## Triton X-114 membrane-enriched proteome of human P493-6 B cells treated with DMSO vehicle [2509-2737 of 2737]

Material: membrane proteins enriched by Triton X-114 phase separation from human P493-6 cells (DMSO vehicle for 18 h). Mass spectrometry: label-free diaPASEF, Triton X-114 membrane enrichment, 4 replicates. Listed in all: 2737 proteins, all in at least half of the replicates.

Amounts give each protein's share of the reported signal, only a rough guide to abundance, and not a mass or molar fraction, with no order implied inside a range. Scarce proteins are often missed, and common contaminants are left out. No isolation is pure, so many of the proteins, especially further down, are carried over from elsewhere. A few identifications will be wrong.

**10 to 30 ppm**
gene	description
ABR	Active breakpoint cluster region-related protein
ACOT9	Acyl-coenzyme A thioesterase 9, mitochondrial
ACTR1B	Beta-centractin
ADD1	Alpha-adducin
AGPAT2	1-acyl-sn-glycerol-3-phosphate acyltransferase beta
AHCYL1	S-adenosylhomocysteine hydrolase-like protein 1
ALDH9A1	4-trimethylaminobutyraldehyde dehydrogenase
ANAPC16	Anaphase-promoting complex subunit 16
AP3M1	AP-3 complex subunit mu-1
APPL1	DCC-interacting protein 13-alpha
ARAP1	Arf-GAP with Rho-GAP domain, ANK repeat and PH domain-containing protein 1
ARHGAP45	Rho GTPase-activating protein 45
ATG4C	Cysteine protease ATG4C
ATPAF2	ATP synthase mitochondrial F1 complex assembly factor 2
AVL9	Late secretory pathway protein AVL9 homolog
BNIP2	BCL2/adenovirus E1B 19 kDa protein-interacting protein 2
CACUL1	CDK2-associated and cullin domain-containing protein 1
CAPZA2	F-actin-capping protein subunit alpha-2
CASTOR1	Cytosolic arginine sensor for mTORC1 subunit 1
CCNY	Cyclin-Y
CD19	B-lymphocyte antigen CD19
CD69	Early activation antigen CD69
CDK13	Cyclin-dependent kinase 13
CERS5	Ceramide synthase 5
CLCN6	H(+)/Cl(-) exchange transporter 6
CNDP2	Cytosolic non-specific dipeptidase
CNOT7	CCR4-NOT transcription complex subunit 7
CNOT9	CCR4-NOT transcription complex subunit 9
COMMD9	COMM domain-containing protein 9
CTSC	Dipeptidyl peptidase 1
CXADR	Coxsackievirus and adenovirus receptor
CXCR4	C-X-C chemokine receptor type 4
DCTN1	Dynactin subunit 1
DCXR	L-xylulose reductase
DDHD2	Triacylglycerol hydrolase DDHD2
DDR1	Epithelial discoidin domain-containing receptor 1
DDX1	ATP-dependent RNA helicase DDX1
DOK3	Docking protein 3
DPY19L1	Protein C-mannosyl-transferase DPY19L1
DRG1	Developmentally-regulated GTP-binding protein 1
DSE	Dermatan-sulfate epimerase
EIF1B/EIF1	Eukaryotic translation initiation factor 1b
EIF3B	Eukaryotic translation initiation factor 3 subunit B
EIF4ENIF1	Eukaryotic translation initiation factor 4E transporter
ELP1	Elongator complex protein 1
FAM234A	Protein FAM234A
FLAD1	FAD synthase
GINS3	DNA replication complex GINS protein PSF3
GPATCH4	G patch domain-containing protein 4
GPR180	Integral membrane protein GPR180
GPR183	G-protein coupled receptor 183
GRAMD1A	Protein Aster-A
GTF2I	General transcription factor II-I
GYS1	Glycogen [starch] synthase, muscle
HECTD3	E3 ubiquitin-protein ligase HECTD3
HINT2	Adenosine 5'-monophosphoramidase HINT2
HMGCL	Hydroxymethylglutaryl-CoA lyase, mitochondrial
HSPA4	Heat shock 70 kDa protein 4
IARS2	Isoleucine--tRNA ligase, mitochondrial
ICAM2	Intercellular adhesion molecule 2
ID2	DNA-binding protein inhibitor ID-2
IGF2BP1	Insulin-like growth factor 2 mRNA-binding protein 1
IL13RA1	Interleukin-13 receptor subunit alpha-1
IL2RB	Interleukin-2 receptor subunit beta
INTS10	Integrator complex subunit 10
INTS2	Integrator complex subunit 2
INTS7	Integrator complex subunit 7
IVD	Isovaleryl-CoA dehydrogenase, mitochondrial
KDELR2	ER lumen protein-retaining receptor 2
KDM8	Bifunctional peptidase and arginyl-hydroxylase JMJD5
LMF1	Lipase maturation factor 1
LRRC8A	Volume-regulated anion channel subunit LRRC8A
LRRC8D	Volume-regulated anion channel subunit LRRC8D
LYPLA2	Acyl-protein thioesterase 2
MAOB	Amine oxidase [flavin-containing] B
MAP1B	Microtubule-associated protein 1B
MAP2K1	Dual specificity mitogen-activated protein kinase kinase 1
MAPK8	Mitogen-activated protein kinase 8
MCM2	DNA replication licensing factor MCM2
MCUR1	Mitochondrial calcium uniporter regulator 1
METTL13	eEF1A lysine and N-terminal methyltransferase
MFSD8	Major facilitator superfamily domain-containing protein 8
MIF4GD	MIF4G domain-containing protein
MOCS3	Adenylyltransferase and sulfurtransferase MOCS3
MRFAP1	MORF4 family-associated protein 1
MROH1	Maestro heat-like repeat-containing protein family member 1
MTREX	Exosome RNA helicase MTR4
NACA	Nascent polypeptide-associated complex subunit alpha, muscle-specific form
NDE1	Nuclear distribution protein nudE homolog 1
NDST3/NDST1/NDST2	Bifunctional heparan sulfate N-deacetylase/N-sulfotransferase 3
NDUFA7	NADH dehydrogenase [ubiquinone] 1 alpha subcomplex subunit 7
NDUFAF7	Protein arginine methyltransferase NDUFAF7, mitochondrial
NECTIN1	Nectin-1
NINJ1	Ninjurin-1
NIPA2	Magnesium transporter NIPA2
NOC4L	Nucleolar complex protein 4 homolog
NUB1	NEDD8 ultimate buster 1
NUP133	Nuclear pore complex protein Nup133
NUP210	Nuclear pore membrane glycoprotein 210
NUP50	Nuclear pore complex protein Nup50
OARD1	ADP-ribose glycohydrolase OARD1
ORC3	Origin recognition complex subunit 3
ORC4	Origin recognition complex subunit 4
ORC5	Origin recognition complex subunit 5
ORC6	Origin recognition complex subunit 6
OXSR1	Serine/threonine-protein kinase OSR1
P2RY8	S-geranylgeranyl-glutathione receptor P2RY8
PAICS	Bifunctional phosphoribosylaminoimidazole carboxylase/phosphoribosylaminoimidazole succinocarboxamide synthetase
PALM	Paralemmin-1
PCF11	Pre-mRNA cleavage complex 2 protein Pcf11
PDE12	2',5'-phosphodiesterase 12
PEDS1	Plasmanylethanolamine desaturase 1
PEX3	Peroxisomal biogenesis factor 3
PGLS	6-phosphogluconolactonase
PIGN	GPI ethanolamine phosphate transferase 1
PKN1	Serine/threonine-protein kinase N1
PLCL2	Inactive phospholipase C-like protein 2
PNPLA2	Patatin-like phospholipase domain-containing protein 2
PNPLA6	Patatin-like phospholipase domain-containing protein 6
PRC1	Protein regulator of cytokinesis 1
PREX1	Phosphatidylinositol 3,4,5-trisphosphate-dependent Rac exchanger 1 protein
PRMT9	Protein arginine N-methyltransferase 9
PRPF4	U4/U6 small nuclear ribonucleoprotein Prp4
PSMA7	Proteasome subunit alpha type-7
PSMD10	26S proteasome non-ATPase regulatory subunit 10
PTCD3	Small ribosomal subunit protein mS39
PTPMT1	Phosphatidylglycerophosphatase and protein-tyrosine phosphatase 1
PXN	Paxillin
RABGGTA	Geranylgeranyl transferase type-2 subunit alpha
RAE1	mRNA export factor RAE1
RBM27	RNA-binding protein 27
RBM39	RNA-binding protein 39
RECQL	ATP-dependent DNA helicase Q1
RFX5	DNA-binding protein RFX5
RILPL2	RILP-like protein 2
ROBO1	Roundabout homolog 1
RPL5	Large ribosomal subunit protein uL18
RRP1B	Ribosomal RNA processing protein 1 homolog B
SARS1	Serine--tRNA ligase, cytoplasmic
SDR39U1	Epimerase family protein SDR39U1
SEC23B	Protein transport protein Sec23B
SEPTIN2	Septin-2
SERBP1	SERPINE1 mRNA-binding protein 1
SLC41A3	Solute carrier family 41 member 3
SLC43A1	Large neutral amino acids transporter small subunit 3
SLC9A1	Sodium/hydrogen exchanger 1
SLC9B2	Sodium/hydrogen exchanger 9B2
SLFN5	Schlafen family member 5
SMAD1	Mothers against decapentaplegic homolog 1
SMCHD1	Structural maintenance of chromosomes flexible hinge domain-containing protein 1
SMG1	Serine/threonine-protein kinase SMG1
SMPDL3B	Acid sphingomyelinase-like phosphodiesterase 3b
SNAP91	Clathrin coat assembly protein AP180
SNRPD1	Small nuclear ribonucleoprotein Sm D1
SNX25	Sorting nexin-25
SRRM2	Serine/arginine repetitive matrix protein 2
SRSF1	Serine/arginine-rich splicing factor 1
SSNA1	Microtubule nucleation factor SSNA1
TAMM41	Phosphatidate cytidylyltransferase, mitochondrial
TAPT1	Transmembrane anterior posterior transformation protein 1 homolog
TARS2	Threonine--tRNA ligase, mitochondrial
TBC1D10B	TBC1 domain family member 10B
TCOF1	Treacle protein
TEX2	Testis-expressed protein 2
TLR10	Toll-like receptor 10
TMEM209	Transmembrane protein 209
TMEM59	Transmembrane protein 59
TOMM7	Mitochondrial import receptor subunit TOM7 homolog
TPRG1L	Tumor protein p63-regulated gene 1-like protein
TRNT1	CCA tRNA nucleotidyltransferase 1, mitochondrial
TSC22D4	TSC22 domain family protein 4
UBE2O	(E3-independent) E2 ubiquitin-conjugating enzyme
UBE3B	Ubiquitin-protein ligase E3B
USP11	Ubiquitin carboxyl-terminal hydrolase 11
USP48	Ubiquitin carboxyl-terminal hydrolase 48
VARS2	Valine--tRNA ligase, mitochondrial
VCP	Transitional endoplasmic reticulum ATPase
VPS33A	Vacuolar protein sorting-associated protein 33A
WASHC2A	WASH complex subunit 2A
WIPI1	WD repeat domain phosphoinositide-interacting protein 1

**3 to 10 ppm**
gene_name	protein_name
AKAP10	A-kinase anchor protein 10, mitochondrial
AP5B1	AP-5 complex subunit beta-1
ATRIP	ATR-interacting protein
B4GALT7	Beta-1,4-galactosyltransferase 7
BNIP3	BCL2/adenovirus E1B 19 kDa protein-interacting protein 3
CAT	Catalase
CCDC126	Coiled-coil domain-containing protein 126
CHCHD6	MICOS complex subunit MIC25
CNOT2	CCR4-NOT transcription complex subunit 2
COPS7B	COP9 signalosome complex subunit 7b
DAB2IP	Disabled homolog 2-interacting protein
DNM3	Dynamin-3
DYNLL1	Dynein light chain 1, cytoplasmic
ECD	Protein ecdysoneless homolog
EHBP1	EH domain-binding protein 1
EIF5B	Eukaryotic translation initiation factor 5B
FAM3A	Protein FAM3A
GNB4	Guanine nucleotide-binding protein subunit beta-4
GSTO1	Glutathione S-transferase omega-1
HIF1AN	Hypoxia-inducible factor 1-alpha inhibitor
HNRNPL	Heterogeneous nuclear ribonucleoprotein L
HPS5	BLOC-2 complex member HPS5
HSBP1	Heat shock factor-binding protein 1
IDH1	Isocitrate dehydrogenase [NADP] cytoplasmic
ILF2	Interleukin enhancer-binding factor 2
ISOC2	Isochorismatase domain-containing protein 2
KHDC4	KH homology domain-containing protein 4
KIF2A	Kinesin-like protein KIF2A
LAMTOR5	Ragulator complex protein LAMTOR5
LMBRD2	G-protein coupled receptor-associated protein LMBRD2
MBNL1	Muscleblind-like protein 1
MMS22L	Protein MMS22-like
NCKAP1	Nck-associated protein 1
NEDD4L	E3 ubiquitin-protein ligase NEDD4-like
PIK3CG	Phosphatidylinositol 4,5-bisphosphate 3-kinase catalytic subunit gamma isoform
PNPO	Pyridoxine-5'-phosphate oxidase
QSOX2	Sulfhydryl oxidase 2
REEP5	Receptor expression-enhancing protein 5
SAMD9	Sterile alpha motif domain-containing protein 9
SAYSD1	SAYSvFN domain-containing protein 1
SMDT1	Essential MCU regulator, mitochondrial
STRAP	Serine-threonine kinase receptor-associated protein
TANK	TRAF family member-associated NF-kappa-B activator
TIMMDC1	Complex I assembly factor TIMMDC1, mitochondrial
TRMT112	Multifunctional methyltransferase subunit TRM112-like protein
TSC1	Hamartin
ZNG1F/ZNG1C/ZNG1E/…	Zinc-regulated GTPase metalloprotein activator 1F

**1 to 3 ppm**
symbol	name
HEATR5A	HEAT repeat-containing protein 5A
SNX8	Sorting nexin-8